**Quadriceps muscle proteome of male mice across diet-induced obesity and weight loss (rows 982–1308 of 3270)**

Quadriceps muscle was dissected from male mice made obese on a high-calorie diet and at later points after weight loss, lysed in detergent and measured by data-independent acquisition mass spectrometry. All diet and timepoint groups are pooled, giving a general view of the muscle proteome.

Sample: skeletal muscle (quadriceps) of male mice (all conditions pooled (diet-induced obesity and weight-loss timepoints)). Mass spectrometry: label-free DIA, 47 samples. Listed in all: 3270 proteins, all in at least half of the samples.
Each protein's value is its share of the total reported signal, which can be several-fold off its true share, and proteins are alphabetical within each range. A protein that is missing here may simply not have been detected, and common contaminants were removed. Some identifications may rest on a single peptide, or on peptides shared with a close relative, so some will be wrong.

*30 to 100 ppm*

• Abce1
• Abcf2
• Acaca
• Acad9
• Acadsb
• Adamts12
• Adh1
• Ahsa1
• Ak3
• Amd2/Amd1
• Apmap
• Arih1
• Arpc3
• Atad1
• Atp6v1a
• B3gat1
• Bckdha
• Bckdk
• Bpgm
• Bphl
• Btf3l4
• Bzw2
• Cacng6
• Camk2d
• Canx
• Capn3
• Cav3
• Cdc42
• Cdipt
• Cdnf
• Chchd2
• Chpt1
• Ciita
• Clip1
• Col6a6
• Copb1
• Cops3
• Cops5
• Cops8
• Coq5
• Creg1
• Crkl
• Cryz
• Cyrib
• Ddx1
• Dnaja3
• Dtd1
• Eif2a
• Eif3j1
• Eml2
• Endog
• Ensa
• Entpd7
• Epdr1
• Fhod1
• Fn3k
• Fxr1
• Glul
• Gnai2
• Gnas
• Gpd1l
• Grb2
• Gsta4
• Gstk1
• Gstz1
• H1-5
• Hnrnpab
• Hnrnpd
• Hnrnpdl
• Iars1
• Ide
• Idh1
• Ilk
• Itpa
• Kars1
• Kera
• Lars1
• Map1lc3b
• Mavs
• Mcts1
• Metap2
• Mtnd5
• Mtpn
• Myl12b
• Nap1l4
• Nckipsd
• Nek7
• Nexn
• Npm1
• Nqo1
• Nsf
• Opa1
• Oplah
• Pa2g4
• Pdcd5
• Pdcd6ip
• Pdk4
• Phospho1
• Pmpca
• Ppa2
• Ppp1cb
• Ppp1r12b
• Prkaa2
• Prps1
• Psma2
• Psmd13
• Psmd14
• Psmd2
• Psmd4
• Psmd6
• Psmd7
• Pter
• Ptgr2
• Rangap1
• Rbbp9
• Rhoc
• Rida
• Rpl10a
• Rps24
• Rps26
• Rras
• Rtcb
• S100a6
• Sars1
• Scrn2
• Sec61b
• Selenot
• Serbp1
• Serpina1e
• Serpinc1
• Sfxn3
• Slc27a1
• Snrpd3
• Sqor
• Srprb
• Srsf3
• Ssr3
• Ssr4
• Stbd1
• Strap
• Strn3
• Suox
• Taco1
• Tinagl1
• Tkt
• Tln2
• Tmem126a
• Tmem65
• Tnc
• Txlnb
• Uaca
• Ube2k
• Ucp3
• Ufm1
• Vamp2
• Vmp1
• Vwa5a
• Vwa8
• Xirp1

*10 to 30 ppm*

• Acacb
• Acad8
• Actr5
• Adck1
• Adrm1
• Afg3l2
• Agk
• Akr1b8
• Akr1e2
• Alad
• Aldh7a1
• Ap2a2
• Apip
• Arfgap2
• Art1
• Atp2b1
• Capg
• Cdv3
• Cfd
• Cilp
• Clic5
• Cmpk1
• Col15a1
• Col5a2
• Cops6
• Coq3
• Coq6
• Coro6
• Cpped1
• Csnk2a1
• Csrp1
• Cyth2/Cyth1
• Dcaf8
• Dctn2
• Ddah1
• Ddx6
• Dhrs4
• Dnaja4
• Dnajb4
• Dstn
• Dtna
• Dync1i2
• Dync1li1
• Dynlrb1
• Eci2
• Ehbp1l1
• Eif2s2
• Eif2s3y
• Eif3e
• Eif3g
• Emc1
• Erp44
• Etf1
• Fahd1
• Fdx1
• Fgg
• Fxn
• G3bp1
• Gc
• Ggct
• Ghitm
• Gnpda1
• Gpcpd1
• Gpt
• Higd1a
• Hint2
• Hnrnpm
• Homer1
• Hsph1
• Ilvbl
• Isoc2a
• Kgd4
• Kif5b
• Krt8
• L2hgdh
• Lancl1
• Lancl2
• Lasp1
• Lnpk
• Lrpap1
• Lypla2
• Mapk14
• Mapre1
• Mapre3
• Me3
• Mecr
• Mettl26
• Mmut
• Msrb3
• Mtarc2
• Mtfp1
• Mtm1
• Mustn1
• Myl9
• Myo1c
• Naa15
• Nceh1
• Ndufv3
• Nid2
• Nptn
• Nt5c1a
• Nt5dc3
• Ociad2
• Otub1
• Pgrmc2
• Plg
• Ppil1
• Ppm1a
• Ppp5c
• Prkacb
• Prune1
• Prx
• Psme1
• Rab12
• Rab21
• Rala
• Rbx1
• Rcsd1
• Reep5
• Rpia
• Rpl10
• Rpl12
• Rps15
• Rps27
• Rps29
• Rps5
• Rraga
• S100a1
• Sar1a
• Scn4a
• Sec31a
• Selenof
• Serpinh1
• Setd7
• Smyd2
• Spryd4
• Sptbn1
• Sri
• Ssr1
• Stat5b
• Tardbp
• Tars3
• Tcp1
• Thnsl2
• Timm13
• Timm23
• Timm44
• Tmco1
• Tmem11
• Tmem14c
• Tns3
• Tpd52l2
• Tpp1
• Tpp2
• Tppp3
• Ttll7
• Tuba3a
• Twf2
• Ube2b
• Ufc1
• Ufd1
• Uqcc1
• Uqcc3
• Usp9x
• Vps26a
• Wfs1
• Ywhah
• Ywhaq